**PF3D7_1234300 DNA polymerase II subunit 2 in Plasmodium falciparum [Q8I579]**

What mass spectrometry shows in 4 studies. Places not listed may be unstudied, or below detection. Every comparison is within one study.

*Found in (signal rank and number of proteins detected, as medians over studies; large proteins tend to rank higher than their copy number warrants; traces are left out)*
  cultured cells: rank 1800 of 3800 (2 studies, 1500 to 2100)
  gametocytes: rank 1900 of 4300 (1 study)
  stage V gametocytes: rank 1400 of 2300 (1 study)
  asexual blood stage (Plasmodium falciparum with Homo sapiens): rank 3100 of 5900 (1 study)

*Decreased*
  GID2 knockout vs wild type, in Plasmodium falciparum parasites in cultured human red blood cells, whole cell lysate: 1.7-fold (n=5)
  DPL deletion vs wild type, day 6, in Plasmodium falciparum IGP2 gametocytes in cultured human red blood cells: 2.1-fold (n=4)
  DPL deletion vs wild type, day 9, in Plasmodium falciparum IGP2 gametocytes in cultured human red blood cells: 2.8-fold (n=4)
  DPL deletion vs wild type, day 12, in Plasmodium falciparum IGP2 gametocytes in cultured human red blood cells: 3.1-fold (n=4)